== Proteins in human urine concentrated on a 10 kDa filter (1 to 365 of 731) ==

Human urine was concentrated on a 10 kDa molecular-weight-cutoff membrane. Proteins in the concentrate were then reduced, alkylated and digested with trypsin on a separate 10 kDa filter unit using ultrasound-assisted filter-aided sample preparation (FASP), then measured by label-free LC-MS/MS. The study tests FASP as a single workflow that yields a protein fraction and a small-molecule flow-through from the same urine sample, with bladder cancer as the clinical application.

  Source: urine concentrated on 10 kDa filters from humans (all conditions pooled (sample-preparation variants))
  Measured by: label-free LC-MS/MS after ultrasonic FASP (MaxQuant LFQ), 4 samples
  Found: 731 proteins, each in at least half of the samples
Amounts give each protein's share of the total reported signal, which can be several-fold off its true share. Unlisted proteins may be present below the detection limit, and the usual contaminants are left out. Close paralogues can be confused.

Rank,Gene,Accession,Name,Amount (%)
1,UMOD,P07911,Uromodulin,5.6
2,ALB,P02768,Albumin,3.6
3,SEMG2,Q02383,Semenogelin-2,3.1
4,CD59,P13987,CD59 glycoprotein,2.8
5,SEMG1,P04279,Semenogelin-1,2.5
6,AMBP,P02760,Protein AMBP,2.5
7,KNG1,P01042,Kininogen-1,2.5
8,IGKC,P01834,Immunoglobulin kappa constant,2.3
9,KLK3,P07288,Prostate-specific antigen,1.7
10,PIGR,P01833,Polymeric immunoglobulin receptor,1.6
11,PSAP,P07602,Prosaposin,1.6
12,SPP1,P10451,Osteopontin,1.6
13,RNASE1,P07998,Ribonuclease pancreatic,1.5
14,APOD,P05090,Apolipoprotein D,1.4
15,IGLC3/IGLC2,P0DOY3,Immunoglobulin lambda constant 3,1.3
16,WFDC2,Q14508,WAP four-disulfide core domain protein 2,1.3
17,F2,P00734,Prothrombin,1.3
18,SERPINA5,P05154,Plasma serine protease inhibitor,1.3
19,IGHG3,P01860,Immunoglobulin heavy constant gamma 3,1.2
20,RNASE2,P10153,Non-secretory ribonuclease,1.2
21,DEFB1,P60022,Beta-defensin 1,1.1
22,IGHA1,P01876,Immunoglobulin heavy constant alpha 1,1.1
23,ACP3,P15309,Prostatic acid phosphatase,1.1
24,PTGDS,P41222,Prostaglandin-H2 D-isomerase,1.1
25,IGHG1,P01857,Immunoglobulin heavy constant gamma 1,1.1
26,ITIH4,Q14624,Inter-alpha-trypsin inhibitor heavy chain H4,0.97
27,DNASE1,P24855,Deoxyribonuclease-1,0.94
28,AMY1A/AMY1C/AMY1B,P0DUB6,Alpha-amylase 1A,0.87
29,IGHG2,P01859,Immunoglobulin heavy constant gamma 2,0.84
30,VASN,Q6EMK4,Vasorin,0.76
31,CD44,P16070,CD44 antigen,0.75
32,IGFBP7,Q16270,Insulin-like growth factor-binding protein 7,0.7
33,HSPG2,P98160,Basement membrane-specific heparan sulfate proteoglycan core protein,0.69
34,COL6A1,P12109,Collagen alpha-1(VI) chain,0.67
35,EGF,P01133,Pro-epidermal growth factor,0.64
36,VTN,P04004,Vitronectin,0.63
37,PGA3/PGA5/PGA4,P0DJD8,Pepsin A-3,0.62
38,LGALS3BP,Q08380,Galectin-3-binding protein,0.55
39,PIK3IP1,Q96FE7,Phosphoinositide-3-kinase-interacting protein 1,0.52
40,YIPF3,Q9GZM5,Protein YIPF3,0.51
41,SCGB1A1,P11684,Uteroglobin,0.49
42,TFF2,Q03403,Trefoil factor 2,0.49
43,AZGP1,P25311,Zinc-alpha-2-glycoprotein,0.49
44,SERPING1,P05155,Plasma protease C1 inhibitor,0.48
45,MSMB,P08118,Beta-microseminoprotein,0.46
46,SLURP1,P55000,Secreted Ly-6/uPAR-related protein 1,0.46
47,IGKV3-20,P01619,Immunoglobulin kappa variable 3-20,0.43
48,CLU,P10909,Clusterin,0.43
49,APOH,P02749,Beta-2-glycoprotein 1,0.42
50,RBP4,P02753,Retinol-binding protein 4,0.42
51,AMY2A,P04746,Pancreatic alpha-amylase,0.42
52,B2M,P61769,Beta-2-microglobulin,0.41
53,PROCR,Q9UNN8,Endothelial protein C receptor,0.41
54,PGLYRP1,O75594,Peptidoglycan recognition protein 1,0.4
55,LRP2,P98164,Low-density lipoprotein receptor-related protein 2,0.36
56,SHISA5,Q8N114,Protein shisa-5,0.35
57,ORM1,P02763,Alpha-1-acid glycoprotein 1,0.35
58,GRN,P28799,Progranulin,0.34
59,ANPEP,P15144,Aminopeptidase N,0.34
60,VMO1,Q7Z5L0,Vitelline membrane outer layer protein 1 homolog,0.34
61,CST3,P01034,Cystatin-C,0.33
62,KLK1,P06870,Kallikrein-1,0.33
63,EPHB6,O15197,Ephrin type-B receptor 6,0.32
64,COL15A1,P39059,Collagen alpha-1(XV) chain,0.32
65,AHSG,P02765,Alpha-2-HS-glycoprotein,0.31
66,IGHV3-72/IGHV3-15,A0A0B4J1Y9,Immunoglobulin heavy variable 3-72,0.3
67,GAA,P10253,Lysosomal alpha-glucosidase,0.3
68,IGKV3-11/IGKV3D-11,P04433,Immunoglobulin kappa variable 3-11,0.29
69,SECTM1,Q8WVN6,Secreted and transmembrane protein 1,0.29
70,JCHAIN,P01591,Immunoglobulin J chain,0.28
71,IL18BP,O95998,Interleukin-18-binding protein,0.28
72,IGKV2-30/IGKV2D-30,P06310,Immunoglobulin kappa variable 2-30,0.28
73,QPCT,Q16769,Glutaminyl-peptide cyclotransferase,0.27
74,COL18A1,P39060,Collagen alpha-1(XVIII) chain,0.26
75,IGKV3-15/IGKV3D-7,P01624,Immunoglobulin kappa variable 3-15,0.26
76,FBLN5,Q9UBX5,Fibulin-5,0.25
77,SERPINA1,P01009,Alpha-1-antitrypsin,0.25
78,ACTB,P60709,"Actin, cytoplasmic 1",0.25
79,LEAP2,Q969E1,Liver-expressed antimicrobial peptide 2,0.24
80,SPINK1,P00995,Serine protease inhibitor Kazal-type 1,0.23
81,SULF2,Q8IWU5,Extracellular sulfatase Sulf-2,0.23
82,PGLS,O95336,6-phosphogluconolactonase,0.22
83,FN1,P02751,Fibronectin,0.22
84,EFEMP1,Q12805,EGF-containing fibulin-like extracellular matrix protein 1,0.22
85,CTSD,P07339,Cathepsin D,0.22
86,IGHV3-7/IGHV3-21/IGHV3-48/…,P01780,Immunoglobulin heavy variable 3-7,0.22
87,NID1,P14543,Nidogen-1,0.22
88,SLURP2,P0DP57,Secreted Ly-6/uPAR domain-containing protein 2,0.21
89,NAPSA,O96009,Napsin-A,0.21
90,AXL,P30530,Tyrosine-protein kinase receptor UFO,0.21
91,GLB1,P16278,Beta-galactosidase,0.2
92,APOE,P02649,Apolipoprotein E,0.2
93,CD248,Q9HCU0,Endosialin,0.2
94,CUBN,O60494,Cubilin,0.2
95,CD14,P08571,Monocyte differentiation antigen CD14,0.2
96,NAGLU,P54802,Alpha-N-acetylglucosaminidase,0.2
97,PRNP,P04156,Major prion protein,0.19
98,FGA,P02671,Fibrinogen alpha chain,0.19
99,FASN,P49327,Fatty acid synthase,0.19
100,CTSB,P07858,Cathepsin B,0.18
101,CD9,P21926,CD9 antigen,0.18
102,GM2A,P17900,Ganglioside GM2 activator,0.18
103,SH3BGRL3,Q9H299,SH3 domain-binding glutamic acid-rich-like protein 3,0.18
104,TF,P02787,Serotransferrin,0.17
105,PSCA,O43653,Prostate stem cell antigen,0.17
106,CD7,P09564,T-cell antigen CD7,0.17
107,LMAN2,Q12907,Vesicular integral-membrane protein VIP36,0.16
108,DLK1,P80370,Protein delta homolog 1,0.16
109,IGKV2-28/IGKV2-40/IGKV2D-28/…,A0A075B6P5,Immunoglobulin kappa variable 2-28,0.16
110,IGHA2,P01877,Immunoglobulin heavy constant alpha 2,0.16
111,LAMP2,P13473,Lysosome-associated membrane glycoprotein 2,0.16
112,LTBP2,Q14767,Latent-transforming growth factor beta-binding protein 2,0.16
113,LTF,P02788,Lactotransferrin,0.15
114,NPC2,P61916,NPC intracellular cholesterol transporter 2,0.15
115,PLAU,P00749,Urokinase-type plasminogen activator,0.15
116,IGHM,P01871,Immunoglobulin heavy constant mu,0.15
117,ACP2,P11117,Lysosomal acid phosphatase,0.15
118,LAIR1,A0A0G2JM94,Leukocyte-associated immunoglobulin-like receptor 1,0.15
119,SDCBP,O00560,Syntenin-1,0.14
120,MASP2,O00187,Mannan-binding lectin serine protease 2,0.14
121,CD27,P26842,CD27 antigen,0.14
122,TPP1,O14773,Tripeptidyl-peptidase 1,0.14
123,UBC,P0CG48,Polyubiquitin-C,0.14
124,PRSS8,Q16651,Prostasin,0.14
125,MMRN2,Q9H8L6,Multimerin-2,0.14
126,ENO1,P06733,Alpha-enolase,0.14
127,CD300LG,Q6UXG3,CMRF35-like molecule 9,0.13
128,ATRN,O75882,Attractin,0.13
129,HAVCR2,Q8TDQ0,Hepatitis A virus cellular receptor 2,0.13
130,IGLL5/IGLC1,B9A064,Immunoglobulin lambda-like polypeptide 5,0.13
131,GAPDH,P04406,Glyceraldehyde-3-phosphate dehydrogenase,0.13
132,GSTA1/GSTA2/GSTA3,P08263,Glutathione S-transferase A1,0.13
133,NGFR,P08138,Tumor necrosis factor receptor superfamily member 16,0.13
134,MUC5B,Q9HC84,Mucin-5B,0.13
135,GDI2,P50395,Rab GDP dissociation inhibitor beta,0.12
136,HPX,P02790,Hemopexin,0.12
137,BTN2A1/BTN2A2,Q7KYR7,Butyrophilin subfamily 2 member A1,0.12
138,CCN3,P48745,CCN family member 3,0.12
139,HMCN1,Q96RW7,Hemicentin-1,0.12
140,LYZ,P61626,Lysozyme C,0.12
141,MUC6,Q6W4X9,Mucin-6,0.12
142,LDHB,P07195,L-lactate dehydrogenase B chain,0.12
143,ACVR1B,P36896,Activin receptor type-1B,0.12
144,SERPINA3,P01011,Alpha-1-antichymotrypsin,0.12
145,ALDOB,P05062,Fructose-bisphosphate aldolase B,0.12
146,BHMT,Q93088,Betaine--homocysteine S-methyltransferase 1,0.12
147,FOLR1,P15328,Folate receptor alpha,0.12
148,IFI30,P13284,Gamma-interferon-inducible lysosomal thiol reductase,0.11
149,C16orf89,Q6UX73,UPF0764 protein C16orf89,0.11
150,ASAH1,Q13510,Acid ceramidase,0.11
151,CTSH,P09668,Pro-cathepsin H,0.11
152,CD55,P08174,Complement decay-accelerating factor,0.11
153,MUC1,P15941,Mucin-1,0.11
154,CCN5,O76076,CCN family member 5,0.1
155,CADM4,Q8NFZ8,Cell adhesion molecule 4,0.1
156,GC,P02774,Vitamin D-binding protein,0.1
157,CEL,P19835,Bile salt-activated lipase,0.1
158,CLEC3B,P05452,Tetranectin,0.1
159,FBN1,P35555,Fibrillin-1,0.1
160,ESAM,Q96AP7,Endothelial cell-selective adhesion molecule,0.1
161,CDH13,P55290,Cadherin-13,0.1
162,SUSD2,Q9UGT4,Sushi domain-containing protein 2,0.1
163,A1BG,P04217,Alpha-1B-glycoprotein,0.1
164,PROZ,P22891,Vitamin K-dependent protein Z,0.098
165,CTSC,P53634,Dipeptidyl peptidase 1,0.097
166,CADM1,Q9BY67,Cell adhesion molecule 1,0.097
167,MAN1A1,P33908,"Mannosyl-oligosaccharide 1,2-alpha-mannosidase IA",0.096
168,IGKV4-1,P06312,Immunoglobulin kappa variable 4-1,0.096
169,SMO,Q99835,Protein smoothened,0.096
170,APP,P05067,Amyloid-beta precursor protein,0.095
171,APOA4,P06727,Apolipoprotein A-IV,0.095
172,COMP,P49747,Cartilage oligomeric matrix protein,0.095
173,PPIA,P62937,Peptidyl-prolyl cis-trans isomerase A,0.094
174,KRT19,P08727,"Keratin, type I cytoskeletal 19",0.092
175,CTSA,P10619,Lysosomal protective protein,0.091
176,ENDOD1,O94919,Endonuclease domain-containing 1 protein,0.089
177,NUTF2,P61970,Nuclear transport factor 2,0.089
178,PEBP1,P30086,Phosphatidylethanolamine-binding protein 1,0.089
179,AMY2B,P19961,Alpha-amylase 2B,0.088
180,MME,P08473,Neprilysin,0.087
181,IGKV1-33/IGKV1D-33,P01594,Immunoglobulin kappa variable 1-33,0.087
182,CD320,Q9NPF0,CD320 antigen,0.086
183,ORM2,P19652,Alpha-1-acid glycoprotein 2,0.086
184,OSCAR,A0A087WV17,Osteoclast associated Ig-like receptor,0.086
185,SOD1,P00441,Superoxide dismutase [Cu-Zn],0.084
186,LPA,P08519,Apolipoprotein(a),0.084
187,ROBO4,Q8WZ75,Roundabout homolog 4,0.081
188,GGH,Q92820,Gamma-glutamyl hydrolase,0.081
189,EEF1A1P5/EEF1A1/EEF1A2,Q5VTE0,Putative elongation factor 1-alpha-like 3,0.081
190,ARSA,P15289,Arylsulfatase A,0.081
191,FBLN1,B1AHL2,Fibulin-1,0.081
192,PRDX1,Q06830,Peroxiredoxin-1,0.08
193,TNFRSF14,Q92956,Tumor necrosis factor receptor superfamily member 14,0.078
194,GNS,P15586,N-acetylglucosamine-6-sulfatase,0.076
195,APOA1,P02647,Apolipoprotein A-I,0.076
196,ICOSLG,O75144,ICOS ligand,0.075
197,MADCAM1,Q13477,Mucosal addressin cell adhesion molecule 1,0.075
198,RELT,Q969Z4,Tumor necrosis factor receptor superfamily member 19L,0.074
199,S100A6,P06703,Protein S100-A6,0.074
200,AQP1,P29972,Aquaporin-1,0.073
201,CP,P00450,Ceruloplasmin,0.073
202,CTBS,Q01459,Di-N-acetylchitobiase,0.073
203,CXCL12,P48061,Stromal cell-derived factor 1,0.073
204,IDH1,O75874,Isocitrate dehydrogenase [NADP] cytoplasmic,0.072
205,CFD,P00746,Complement factor D,0.072
206,FBLN2,P98095,Fibulin-2,0.071
207,C1RL,Q9NZP8,Complement C1r subcomponent-like protein,0.07
208,GSN,P06396,Gelsolin,0.069
209,CST6,Q15828,Cystatin-M,0.068
210,THBD,P07204,Thrombomodulin,0.068
211,PLG,P00747,Plasminogen,0.067
212,MGAM,O43451,Maltase-glucoamylase,0.067
213,SIRPA/SIRPB1,P78324,Tyrosine-protein phosphatase non-receptor type substrate 1,0.067
214,CPN2,P22792,Carboxypeptidase N subunit 2,0.067
215,CPE,P16870,Carboxypeptidase E,0.066
216,GPRC5C,Q9NQ84,G-protein coupled receptor family C group 5 member C,0.065
217,COL1A1,P02452,Collagen alpha-1(I) chain,0.065
218,TWSG1,Q9GZX9,Twisted gastrulation protein homolog 1,0.065
219,SERPINF1,P36955,Pigment epithelium-derived factor,0.065
220,SOD3,P08294,Extracellular superoxide dismutase [Cu-Zn],0.065
221,PGK1,P00558,Phosphoglycerate kinase 1,0.063
222,FCGR3A,P08637,Low affinity immunoglobulin gamma Fc region receptor III-A,0.063
223,DPT,Q07507,Dermatopontin,0.063
224,CFI,P05156,Complement factor I,0.063
225,ZG16B,Q96DA0,Pancreatic adenocarcinoma up-regulated factor,0.063
226,A0A0J9YY99,A0A0J9YY99,Ig-like domain-containing protein,0.062
227,PCOLCE,Q15113,Procollagen C-endopeptidase enhancer 1,0.062
228,FAM151A,Q8WW52,Protein FAM151A,0.062
229,SIAE,Q9HAT2,Sialate O-acetylesterase,0.061
230,DSP,P15924,Desmoplakin,0.06
231,CKB,P12277,Creatine kinase B-type,0.06
232,RNASET2,O00584,Ribonuclease T2,0.06
233,SYPL1,Q16563,Synaptophysin-like protein 1,0.059
234,IGFBP2,P18065,Insulin-like growth factor-binding protein 2,0.059
235,JUP,P14923,Junction plakoglobin,0.059
236,C11orf54,Q9H0W9,Ester hydrolase C11orf54,0.059
237,REG1A,P05451,Lithostathine-1-alpha,0.059
238,TNXB,P22105,Tenascin-X,0.059
239,CSPG4,Q6UVK1,Chondroitin sulfate proteoglycan 4,0.058
240,DPP4,P27487,Dipeptidyl peptidase 4,0.058
241,PDCD6IP,Q8WUM4,Programmed cell death 6-interacting protein,0.058
242,COCH,O43405,Cochlin,0.058
243,GGT1/GGT3P/GGT2P,P19440,Glutathione hydrolase 1 proenzyme,0.058
244,S100A11,P31949,Protein S100-A11,0.057
245,BROX,Q5VW32,BRO1 domain-containing protein BROX,0.057
246,TMEM256,Q8N2U0,Transmembrane protein 256,0.057
247,C7,P10643,Complement component C7,0.057
248,PGLYRP2,Q96PD5,N-acetylmuramoyl-L-alanine amidase,0.056
249,MT1G,P13640,Metallothionein-1G,0.056
250,HEG1,Q9ULI3,Protein HEG homolog 1,0.056
251,HSPA8,P11142,Heat shock cognate 71 kDa protein,0.055
252,SORD,Q00796,Sorbitol dehydrogenase,0.055
253,GOLM1,Q8NBJ4,Golgi membrane protein 1,0.054
254,GPX3,P22352,Glutathione peroxidase 3,0.054
255,DPEP1,P16444,Dipeptidase 1,0.054
256,C3,P01024,Complement C3,0.054
257,GP6,Q9HCN6,Platelet glycoprotein VI,0.053
258,OLFM4,Q6UX06,Olfactomedin-4,0.053
259,EZR,P15311,Ezrin,0.053
260,CD84,Q9UIB8,SLAM family member 5,0.053
261,PFN1,P07737,Profilin-1,0.052
262,TPI1,P60174,Triosephosphate isomerase,0.052
263,MAN2B2,Q9Y2E5,Epididymis-specific alpha-mannosidase,0.052
264,GPC3,P51654,Glypican-3,0.052
265,CSF1,P09603,Macrophage colony-stimulating factor 1,0.051
266,MMRN1,Q13201,Multimerin-1,0.051
267,PRG2,P13727,Bone marrow proteoglycan,0.051
268,PRCP,P42785,Lysosomal Pro-X carboxypeptidase,0.051
269,C4A,P0C0L4,Complement C4-A,0.05
270,HYAL1,Q12794,Hyaluronidase-1,0.05
271,IGHV5-51/IGHV5-10-1,A0A0C4DH38,Immunoglobulin heavy variable 5-51,0.05
272,ASS1,P00966,Argininosuccinate synthase,0.05
273,RARRES2,Q99969,Retinoic acid receptor responder protein 2,0.05
274,PPIB,P23284,Peptidyl-prolyl cis-trans isomerase B,0.05
275,GPRC5B,Q9NZH0,G-protein coupled receptor family C group 5 member B,0.049
276,GSTP1,P09211,Glutathione S-transferase P,0.049
277,VDAC1,P21796,Non-selective voltage-gated ion channel VDAC1,0.048
278,CPQ,Q9Y646,Carboxypeptidase Q,0.048
279,ANXA2/ANXA2P2,P07355,Annexin A2,0.048
280,TFF1,P04155,Trefoil factor 1,0.048
281,MELTF,P08582,Melanotransferrin,0.048
282,ANGPTL2,Q9UKU9,Angiopoietin-related protein 2,0.048
283,IST1,P53990,IST1 homolog,0.048
284,TNC,P24821,Tenascin,0.047
285,IGKV1-5,P01602,Immunoglobulin kappa variable 1-5,0.047
286,SCPEP1,Q9HB40,Retinoid-inducible serine carboxypeptidase,0.047
287,TTR,P02766,Transthyretin,0.047
288,PKM,P14618,Pyruvate kinase PKM,0.046
289,THY1,P04216,Thy-1 membrane glycoprotein,0.046
290,FCGBP,Q9Y6R7,IgGFc-binding protein,0.046
291,PVR,P15151,Poliovirus receptor,0.045
292,TIMP1,P01033,Metalloproteinase inhibitor 1,0.045
293,PDCD6,O75340,Programmed cell death protein 6,0.044
294,ENPEP,Q07075,Glutamyl aminopeptidase,0.044
295,B4GAT1,O43505,"Beta-1,4-glucuronyltransferase 1",0.043
296,VGF,O15240,Neurosecretory protein VGF,0.043
297,NEU1,Q99519,Sialidase-1,0.043
298,COL6A3,P12111,Collagen alpha-3(VI) chain,0.043
299,ATP5F1A,P25705,"ATP synthase F(1) complex subunit alpha, mitochondrial",0.043
300,HSPB1,P04792,Heat shock protein beta-1,0.042
301,HSP90AA1,P07900,Heat shock protein HSP 90-alpha,0.042
302,FAM3C,Q92520,Protein FAM3C,0.04
303,NEGR1,Q7Z3B1,Neuronal growth regulator 1,0.04
304,XPNPEP2,O43895,Xaa-Pro aminopeptidase 2,0.039
305,LRP1,Q07954,Prolow-density lipoprotein receptor-related protein 1,0.039
306,CFL1,P23528,Cofilin-1,0.039
307,GSTM1/GSTM4,P09488,Glutathione S-transferase Mu 1,0.039
308,CHMP5,Q9NZZ3,Charged multivesicular body protein 5,0.039
309,CLEC4G,Q6UXB4,C-type lectin domain family 4 member G,0.038
310,EFEMP2,O95967,EGF-containing fibulin-like extracellular matrix protein 2,0.038
311,HGFAC,Q04756,Hepatocyte growth factor activator serine protease,0.038
312,DBI,P07108,Acyl-CoA-binding protein,0.038
313,RTN4RL2,Q86UN3,Reticulon-4 receptor-like 2,0.037
314,PLBD2,Q8NHP8,Putative phospholipase B-like 2,0.037
315,QSOX1,O00391,Sulfhydryl oxidase 1,0.037
316,SPARCL1,Q14515,SPARC-like protein 1,0.037
317,CNDP2,Q96KP4,Cytosolic non-specific dipeptidase,0.037
318,FBP1,P09467,"Fructose-1,6-bisphosphatase 1",0.037
319,GNAS,Q5JWF2,Guanine nucleotide-binding protein G(s) subunit alpha isoforms XLas,0.036
320,GALNS,P34059,N-acetylgalactosamine-6-sulfatase,0.036
321,ALDOA,P04075,Fructose-bisphosphate aldolase A,0.036
322,ACY1,Q03154,Aminoacylase-1,0.036
323,IGHG4,P01861,Immunoglobulin heavy constant gamma 4,0.036
324,CDC42,P60953,Cell division control protein 42 homolog,0.035
325,CPVL,Q9H3G5,Probable serine carboxypeptidase CPVL,0.035
326,CILP2,Q8IUL8,Cartilage intermediate layer protein 2,0.035
327,AKR1A1,P14550,Aldo-keto reductase family 1 member A1,0.035
328,FCN2,Q15485,Ficolin-2,0.035
329,GLA,P06280,Alpha-galactosidase A,0.035
330,BCAM,P50895,Basal cell adhesion molecule,0.035
331,NEO1,Q92859,Neogenin,0.035
332,CRISP3,P54108,Cysteine-rich secretory protein 3,0.034
333,ICAM2,P13598,Intercellular adhesion molecule 2,0.034
334,YWHAZ,P63104,14-3-3 protein zeta/delta,0.034
335,RHOA,P61586,Transforming protein RhoA,0.034
336,PODXL,O00592,Podocalyxin,0.034
337,CDH1,P12830,Cadherin-1,0.034
338,BTD,P43251,Biotinidase,0.034
339,LCN2,P80188,Neutrophil gelatinase-associated lipocalin,0.034
340,CNTFR,P26992,Ciliary neurotrophic factor receptor subunit alpha,0.033
341,TUBB4B/TUBB4A/TUBB2B/…,P68371,Tubulin beta-4B chain,0.033
342,PGAM1,P18669,Phosphoglycerate mutase 1,0.033
343,CDH2,P19022,Cadherin-2,0.033
344,GNB2,P62879,Guanine nucleotide-binding protein G(I)/G(S)/G(T) subunit beta-2,0.033
345,HEXB,P07686,Beta-hexosaminidase subunit beta,0.033
346,CHMP2A,O43633,Charged multivesicular body protein 2a,0.033
347,ABCB1,P08183,ATP-dependent translocase ABCB1,0.032
348,CA2,P00918,Carbonic anhydrase 2,0.032
349,FZD4,Q9ULV1,Frizzled-4,0.032
350,GSTM3,P21266,Glutathione S-transferase Mu 3,0.032
351,LYVE1,Q9Y5Y7,Lymphatic vessel endothelial hyaluronic acid receptor 1,0.032
352,CTSL,P07711,Procathepsin L,0.032
353,MXRA8,Q9BRK3,Matrix remodeling-associated protein 8,0.032
354,SDK1,Q7Z5N4,Protein sidekick-1,0.032
355,RETN,Q9HD89,Resistin,0.032
356,ANXA5,P08758,Annexin A5,0.032
357,CD276,Q5ZPR3,CD276 antigen,0.031
358,RNF40,O75150,E3 ubiquitin-protein ligase BRE1B,0.031
359,CNTN1,Q12860,Contactin-1,0.031
360,DCXR,Q7Z4W1,L-xylulose reductase,0.031
361,APLP2,Q06481,Amyloid beta precursor like protein 2,0.031
362,PROM1,O43490,Prominin-1,0.031
363,CBR1,P16152,Carbonyl reductase [NADPH] 1,0.031
364,RNASE4,P34096,Ribonuclease 4,0.03
365,YWHAE,P62258,14-3-3 protein epsilon,0.03

Uromodulin, the kidney-derived glycoprotein that dominates normal urine, ranks first, followed by albumin and other classic urinary proteins such as CD59, AMBP, kininogen-1 and immunoglobulins. Semenogelins, prostate-specific antigen, prostatic acid phosphatase and beta-microseminoprotein point to seminal and prostatic fluid, so at least some of the urine came from a male donor. These proteins should not be read as part of urine from every person. Values are each protein's share of the total measured signal, not absolute amounts.